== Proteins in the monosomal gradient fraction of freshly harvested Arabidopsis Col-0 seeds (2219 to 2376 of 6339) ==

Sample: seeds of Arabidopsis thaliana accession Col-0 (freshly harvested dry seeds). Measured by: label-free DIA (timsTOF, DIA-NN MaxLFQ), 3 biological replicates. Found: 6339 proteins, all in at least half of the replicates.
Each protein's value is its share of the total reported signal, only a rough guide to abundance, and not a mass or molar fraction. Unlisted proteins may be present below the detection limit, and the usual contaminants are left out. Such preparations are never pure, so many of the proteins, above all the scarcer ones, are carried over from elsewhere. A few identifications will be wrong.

V-type proton ATPase subunit F (VHA-F) [Q9ZQX4] [27 ppm, annotated in: vacuole]
Eukaryotic peptide chain release factor subunit 1-3 (ERF1-3/ERF1-2) [P35614] [27 ppm, annotated in: cytoplasm]
Autophagy-like protein (At2g40313) [Q4PL95] [27 ppm]
Homoserine dehydrogenase (At5g21060) [F4K6Y8] [27 ppm]
Nucleophosmin (SES1) [Q9SU93] [27 ppm]
Conserved oligomeric Golgi complex subunit 2 (COG2) [F4JRR1] [27 ppm, annotated in: Golgi]
Monocopper oxidase-like protein SKS1 (SKS1) [Q8VXX5] [27 ppm, annotated in: cell membrane]
Expansin-B1 (EXPB1) [Q9SKU2] [27 ppm, annotated in: secreted and cell wall]
At1g73940/F2P9_19 (At1g73940) [Q9C9B5] [27 ppm]
Pyridine nucleotide-disulfide oxidoreductase domain-containing protein 2 (At5g49555) [F4K658] [27 ppm]
Phosphoglycolate phosphatase 1A, chloroplastic (PGLP1A/PGLP1B) [P0DKC3] [27 ppm, annotated in: plastid and chloroplast]
S-adenosyl-L-methionine-dependent methyltransferases superfamily protein (At4g29590) [Q9SU88] [27 ppm]
Trifunctional UDP-glucose 4,6-dehydratase/UDP-4-keto-6-deoxy-D-glucose 3,5-epimerase/UDP-4-keto-L-rhamnose-reductase RHM1 (RHM1) [Q9SYM5] [27 ppm, annotated in: cytoplasm and cytosol]
Glucose-1-phosphate adenylyltransferase large subunit 2, chloroplastic (APL2) [P55230] [26 ppm, annotated in: plastid and chloroplast]
Exocyst complex component EXO70A1 (EXO70A1) [Q9LZD3] [26 ppm, annotated in: cytoplasm and cytosol]
Phosphoglucan phosphatase LSF1, chloroplastic (LSF1) [F4J117] [26 ppm, annotated in: plastid and chloroplast]
Coiled-coil protein (At1g16210) [Q8VYC9] [26 ppm]
Pyridoxal 5'-phosphate synthase subunit PDX1.1 (PDX11) [O80448] [26 ppm, annotated in: cytoplasm]
Conserved oligomeric Golgi complex subunit 1 (COG1) [Q9FFF3] [26 ppm, annotated in: Golgi]
Acclimation of photosynthesis to environment (APE1) [A0A219HZL6] [26 ppm]
RNA-binding protein Y14 (Y14) [F4I9J7] [26 ppm, annotated in: nucleus and nucleolus]
Probable eukaryotic translation initiation factor 5-1 (At1g36730) [Q9C8F1] [26 ppm]
Plant UBX domain-containing protein 8 (PUX8) [F4JPR7] [26 ppm]
At3g17770 (At3g17770) [Q494P3] [26 ppm]
Putative 4-hydroxy-4-methyl-2-oxoglutarate aldolase 3 (At5g56260) [Q9FH13] [26 ppm]
Thylakoid lumenal 19 kDa protein, chloroplastic (At3g63540) [P82658] [26 ppm, annotated in: plastid and chloroplast]
Glycolipid transfer protein 1 (GLTP1) [O22797] [26 ppm]
Trafficking protein particle complex II-specific subunit 130 homolog (TRS130) [F4K0C4] [26 ppm, annotated in: Golgi and early endosome]
Serine/threonine-protein kinase SRK2G (SRK2G) [P43292] [26 ppm, annotated in: nucleus]
50S ribosomal protein L34 (At1g29040) [Q8LDL9] [26 ppm]
AT3g25550/MWL2_17 (At3g25545) [Q9LSU9] [26 ppm]
Bifunctional UDP-glucose 4-epimerase and UDP-xylose 4-epimerase 3 (UGE3) [Q8LDN8] [26 ppm]
Vesicle-associated protein 1-3 (PVA13) [Q84WW5] [26 ppm, annotated in: endoplasmic reticulum]
Peroxidase 13 (PER13) [O49293] [26 ppm, annotated in: secreted]
Subtilisin-like protease SBT2.1 (SBT2.1) [Q9SA75] [26 ppm, annotated in: secreted]
Cytidine deaminase 1 (CDA1) [O65896] [26 ppm]
Pyrroline-5-carboxylate reductase (PROC1) [P54904] [26 ppm, annotated in: cytoplasm]
Beta-adaptin-like protein B (BETAB-AD) [Q9SUS3] [26 ppm, annotated in: Golgi and cytoplasmic vesicle]
Acetylornithine aminotransferase, chloroplastic/mitochondrial (WIN1) [Q9M8M7] [26 ppm, annotated in: plastid and chloroplast]
AT4g38500/F20M13_60 (AT4G38500.1) [Q94AV6] [26 ppm]
Fasciclin-like arabinogalactan protein 16 (FLA16) [Q8RWC5] [26 ppm, annotated in: secreted]
AT3g08600/F17O14_7 (F17O14.7) [Q9C9Z6] [26 ppm]
Mitochondrial import receptor subunit TOM20-2 (TOM20-2) [P82873] [26 ppm, annotated in: mitochondrion]
Small ribosomal subunit protein mS47 (At4g31810) [Q8RXN4] [26 ppm, annotated in: mitochondrion]
Bifunctional protein FolD 4, chloroplastic (FOLD4) [O65271] [26 ppm, annotated in: plastid and chloroplast]
Polyadenylate-binding protein RBP45C (RBP45C) [Q93W34] [26 ppm, annotated in: nucleus]
Ubiquitin-activating enzyme E1 2 (UBA2) [P92974] [26 ppm]
Dolichol-phosphate mannosyltransferase subunit 1 (DPMS1) [Q9LM93] [26 ppm, annotated in: endoplasmic reticulum]
Putative 4-hydroxy-4-methyl-2-oxoglutarate aldolase 2 (At5g16450/At3g02770) [Q9FFE0] [26 ppm]
Chaperonin CPN60-like 2, mitochondrial (At3g13860) [Q93ZM7] [26 ppm, annotated in: mitochondrion]
Probable dihydroneopterin aldolase 3 (FOLB3) [Q6GKX5] [26 ppm]
Protein CURVATURE THYLAKOID 1B, chloroplastic (CURT1B) [Q8LCA1] [26 ppm, annotated in: plastid and chloroplast]
V-type proton ATPase subunit a3 (VHA-a3) [Q8W4S4] [26 ppm, annotated in: vacuole]
Thiamine pyrophosphokinase 1 (TPK1) [B9DGU7] [26 ppm, annotated in: cytoplasm and cytosol]
Methionine--tRNA ligase, cytoplasmic (At4g13780) [Q9SVN5] [25 ppm, annotated in: cytoplasm and cytosol]
Isocitrate dehydrogenase [NAD] catalytic subunit 5, mitochondrial (IDH5) [Q945K7] [25 ppm, annotated in: mitochondrion]
Malonate--CoA ligase (AAE13) [Q8H151] [25 ppm, annotated in: cytoplasm and nucleus]
Alpha-hydroxynitrile lyase (HNL) [Q9LFT6] [25 ppm]
PLAC8 family protein (F16G20.170:F16G20.180) [Q8W458] [25 ppm]
Diaminopimelate decarboxylase 2, chloroplastic (LYSA2) [Q94A94] [25 ppm, annotated in: plastid and chloroplast]
Tubulin-folding cofactor A (TFCA) [O04350] [25 ppm]
Ypt/Rab-GAP domain of gyp1p superfamily protein (At1g04830) [F4I5T4] [25 ppm]
Isovaleryl-CoA dehydrogenase, mitochondrial (IVD) [Q9SWG0] [25 ppm, annotated in: mitochondrion]
Aspartic proteinase Asp1 (At1g77480) [Q8W4C5] [25 ppm]
Callose synthase 10 (CALS10) [Q9SJM0] [25 ppm, annotated in: cell membrane]
Protein VAC14 homolog (VAC14) [Q9ZU97] [25 ppm, annotated in: cytoplasm and vacuole]
AT4g13180/F17N18_70 (At4g13180) [Q9SVQ9] [25 ppm]
Patellin-1 (PATL1) [Q56WK6] [25 ppm, annotated in: membrane and cytoplasm]
2-C-methyl-D-erythritol 4-phosphate cytidylyltransferase, chloroplastic (ISPD) [P69834] [25 ppm, annotated in: plastid and chloroplast]
Photosystem I reaction center subunit XI, chloroplastic (PSAL) [Q9SUI4] [25 ppm, annotated in: plastid and chloroplast]
Structural maintenance of chromosomes protein 5 (SMC5) [Q9LFS8] [25 ppm, annotated in: nucleus and chromosome]
Inositol 1,3,4-trisphosphate 5/6-kinase 4 (ITPK4) [O80568] [25 ppm]
Glucose-6-phosphate/phosphate translocator 2, chloroplastic (GPT2/GPT1) [Q94B38] [25 ppm, annotated in: plastid and chloroplast]
Protein TIC 21, chloroplastic (TIC21) [Q9SHU7] [25 ppm, annotated in: plastid and chloroplast]
Tetratricopeptide repeat (TPR)-like superfamily protein (TRAPPC8) [F4KCR0] [25 ppm]
E3 ubiquitin-protein ligase listerin (At5g58410) [Q9FGI1] [25 ppm, annotated in: cytoplasm and cytosol]
Ras-related protein RABE1c (RABE1C) [P28186] [25 ppm, annotated in: Golgi and cell membrane]
Uncharacterized GPI-anchored protein At3g06035 (At3g06035) [Q84MC0] [25 ppm, annotated in: cell membrane]
Serine/threonine-protein phosphatase BSL3 (BSL3/BSL2) [Q9SHS7] [25 ppm, annotated in: nucleus]
Phosphoserine aminotransferase 1, chloroplastic (PSAT1) [Q96255] [25 ppm, annotated in: plastid and chloroplast]
VAMP-like protein YKT62 (YKT62/YKT61) [Q9LVM9] [25 ppm, annotated in: cell membrane]
GDSL esterase/lipase ESM1 (ESM1) [Q9LJG3] [25 ppm, annotated in: secreted]
Probable calcium-binding protein CML13 (CML13) [Q94AZ4] [25 ppm]
Cell division control protein 48 homolog E (CDC48E/CDC48D) [Q9LZF6] [25 ppm, annotated in: nucleus and cytoplasm]
Signal peptide peptidase-like 4 (SPPL4) [Q0WMJ8] [25 ppm, annotated in: endosome membrane]
Protein ROOT HAIR DEFECTIVE 3 (RHD3) [P93042] [25 ppm, annotated in: endoplasmic reticulum and Golgi]
At5g52210 (GB1) [Q38921] [25 ppm]
GDSL esterase/lipase At1g71691 (At1g71691) [Q9SF78] [25 ppm, annotated in: secreted]
Dehydrogenase/reductase SDR family member FEY (FEY) [F4JJR8] [25 ppm]
ATP synthase subunit delta, chloroplastic (ATPD) [Q9SSS9] [25 ppm, annotated in: plastid and chloroplast]
Protein REVERSION-TO-ETHYLENE SENSITIVITY1 (RTE1) [F4ITL6] [25 ppm, annotated in: endoplasmic reticulum and Golgi]
Vacuolar-sorting protein BRO1 (BRO1) [F4HXZ1] [25 ppm, annotated in: cytoplasm and late endosome]
Ubiquitin-conjugating enzyme E2 4 (UBC4) [P42748] [25 ppm]
1-acyl-sn-glycerol-3-phosphate acyltransferase 2 (LPAT2) [Q8LG50] [25 ppm, annotated in: endoplasmic reticulum]
Probable zinc metalloprotease EGY2, chloroplastic (EGY2) [Q9FFK3] [25 ppm, annotated in: plastid and chloroplast]
Ubiquitin-conjugating enzyme E2 30 (UBC30) [Q9FKT3] [25 ppm]
Glucan endo-1,3-beta-glucosidase 7 (At4g34480) [Q9M069] [25 ppm, annotated in: secreted and cell wall]
Rhomboid-like protein 19 (RBL19) [Q8LF05] [25 ppm, annotated in: membrane]
Oil body-associated protein 1B (OBAP1B) [Q8GWR2] [25 ppm]
Beta-glucosidase 40 (BGLU40) [Q9FZE0] [25 ppm]
Indole-3-glycerol phosphate synthase, chloroplastic (IGPS) [P49572] [25 ppm, annotated in: plastid and chloroplast]
Hexosyltransferase GAUT11 (GAUT11) [Q949Q1] [25 ppm, annotated in: Golgi]
Ferredoxin-thioredoxin reductase catalytic chain, chloroplastic (FTRC) [Q9SJ89] [25 ppm, annotated in: plastid and chloroplast]
At4g01897 (At4g01897) [Q8LC12] [25 ppm]
DEK domain-containing chromatin-associated protein 2 (DEK2) [Q84JB7] [25 ppm, annotated in: nucleus and nucleolus]
NADPH--cytochrome P450 reductase 1 (ATR1) [Q9SB48] [25 ppm, annotated in: endoplasmic reticulum]
Amidase family protein (At5g07360) [F4K6N3] [25 ppm]
Ras-related protein RABG3e (RABG3E) [Q9XI98] [25 ppm, annotated in: cell membrane]
Long chain acyl-CoA synthetase 6, peroxisomal (LACS6) [Q8LPS1] [25 ppm, annotated in: peroxisome and glyoxysome membrane]
Probable bifunctional methylthioribulose-1-phosphate dehydratase/enolase-phosphatase E1 (At5g53850) [Q9FN41] [25 ppm]
AT5g42220/K5J14_2 (At5g42220) [Q8L745] [24 ppm]
Phosphopantetheine adenylyltransferase (COAD) [Q9ZPV8] [24 ppm, annotated in: cytoplasm]
AT5g09390/T5E8_190 (At5g09390) [Q8L4S3] [24 ppm]
Peptidyl-prolyl cis-trans isomerase CYP38, chloroplastic (CYP38) [Q9SSA5] [24 ppm, annotated in: plastid and chloroplast]
At2g21260 (At2g21260) [Q9SJV1] [24 ppm]
F13M7.16 protein (At1g04850) [Q9MAT3] [24 ppm]
Beta-adaptin-like protein A (BETAA-AD) [Q9LDK9] [24 ppm, annotated in: Golgi and cytoplasmic vesicle]
T-complex protein 11 (At4g09150) [F4JJB2] [24 ppm]
Peptidyl-prolyl cis-trans isomerase FKBP13, chloroplastic (FKBP13) [Q9SCY2] [24 ppm, annotated in: plastid and chloroplast]
Glycine dehydrogenase (decarboxylating) 1, mitochondrial (GLDP1) [Q94B78] [24 ppm, annotated in: mitochondrion]
Signal recognition particle receptor subunit beta (MSF3.15) [A0A1P8AY88] [24 ppm]
Pheophytinase, chloroplastic (PPH) [Q9FFZ1] [24 ppm, annotated in: plastid and chloroplast]
Neutral ceramidase 1 (NCER1) [F4HQM3] [24 ppm, annotated in: secreted and endoplasmic reticulum]
Germin-like protein subfamily 2 member 1 (GLP4) [P94014] [24 ppm, annotated in: secreted and extracellular space]
Ubiquitin-conjugating enzyme E2 35 (UBC35/UBC36) [Q94A97] [24 ppm]
Cytochrome c1 2, heme protein, mitochondrial (CYC1-2/CYC1-1) [Q9FKS5] [24 ppm, annotated in: mitochondrion]
Cytochrome P450 89A2 (CYP89A2) [Q42602] [24 ppm, annotated in: membrane]
Glycerophosphodiester phosphodiesterase GDPD5 (GDPD5) [Q9C907] [24 ppm, annotated in: secreted and cell wall]
Bifunctional protein FolD 2 (FOLD2) [Q9LHH7] [24 ppm]
Isocitrate dehydrogenase [NAD] regulatory subunit 1, mitochondrial (IDH1) [Q8LFC0] [24 ppm, annotated in: mitochondrion]
Probable isoprenylcysteine alpha-carbonyl methylesterase ICMEL2 (ICMEL2) [Q1PET6] [24 ppm, annotated in: endoplasmic reticulum and Golgi]
Probable xyloglucan glycosyltransferase 5 (CSLC5) [Q9SB75] [24 ppm, annotated in: Golgi]
Protein HIGH CHLOROPHYLL FLUORESCENCE PHENOTYPE 244, chloroplastic (HCF244) [O65502] [24 ppm, annotated in: plastid and chloroplast]
Clathrin light chain 2 (CLC2) [O04209] [24 ppm, annotated in: cell membrane and cytoplasmic vesicle membrane]
Callose synthase 12 (CALS12) [Q9ZT82] [24 ppm, annotated in: cell membrane]
Copper-transporting ATPase RAN1 (RAN1) [Q9S7J8] [24 ppm, annotated in: membrane]
Ran-binding protein 1 homolog b (RANBP1B) [Q8RWG8] [24 ppm, annotated in: nucleus and nuclear pore complex]
Dynamin-related protein 3A (DRP3A) [Q8S944] [24 ppm, annotated in: mitochondrion and peroxisome]
Pyridoxal kinase (PK) [Q8W1X2] [24 ppm]
Allene oxide cyclase 4, chloroplastic (AOC4) [Q93ZC5] [24 ppm, annotated in: plastid and chloroplast]
V-type proton ATPase subunit a2 (VHA-a2) [Q9SJT7] [24 ppm, annotated in: vacuole]
TolB protein-like protein (At4g01870) [A0A1P8B8B4] [24 ppm]
At2g47960/T9J23.10 (TRAPPC13) [O82263] [24 ppm]
NifU-like protein 4, mitochondrial (NIFU4) [Q9LIG6] [24 ppm, annotated in: mitochondrion]
Glyceraldehyde-3-phosphate dehydrogenase GAPCP2, chloroplastic (GAPCP2/GAPCP1) [Q5E924] [24 ppm, annotated in: plastid and chloroplast]
Bet1-like SNARE 1-2 (BET12) [Q94CG2] [24 ppm, annotated in: Golgi and endoplasmic reticulum]
Pre-mRNA cleavage factor Im 25 kDa subunit 2 (CFIS2) [Q8GXS3] [24 ppm, annotated in: nucleus]
Protein phosphatase methylesterase 1 (PMES) [Q94F26] [24 ppm]
Bifunctional aspartokinase/homoserine dehydrogenase 1, chloroplastic (AKHSDH1) [Q9SA18] [24 ppm, annotated in: plastid and chloroplast]
Allene oxide synthase, chloroplastic (CYP74A) [Q96242] [24 ppm, annotated in: plastid and chloroplast]
Photosystem I iron-sulfur center (psaC) [P62090] [24 ppm, annotated in: plastid and chloroplast]
GrpE protein homolog 2, mitochondrial (Mge2) [Q8LB47] [24 ppm, annotated in: mitochondrion]
Thylakoid lumenal 17.4 kDa protein, chloroplastic (TL17) [P81760] [24 ppm, annotated in: plastid and chloroplast]
Acetyl-CoA carboxylase 2 (ACC2/ACC1) [F4I1L3] [24 ppm, annotated in: cytoplasm and cytosol]
Probable pectinesterase/pectinesterase inhibitor 51 (PME51) [Q9LXD9] [24 ppm, annotated in: secreted and cell wall]
Glutathione S-transferase F8, chloroplastic (GSTF8) [Q96266] [24 ppm, annotated in: plastid and chloroplast]
Probable histone H2AXa (At1g08880/At1g54690) [O04848] [24 ppm, annotated in: nucleus and chromosome]
Acetyl-coenzyme A synthetase, chloroplastic/glyoxysomal (ACS) [B9DGD6] [24 ppm, annotated in: plastid and chloroplast]